Arabidopsis thaliana F28J7.7, Large ribosomal subunit protein mL54

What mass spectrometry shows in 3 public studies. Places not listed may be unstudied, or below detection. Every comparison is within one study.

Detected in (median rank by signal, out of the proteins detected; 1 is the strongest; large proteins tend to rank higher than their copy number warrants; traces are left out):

- mature pollen [no. 860 of 3700 (1 study)]
- seedling [no. 3600 of 6800 (1 study)]
- whole plant [no. 4800 of 10000 (1 study)]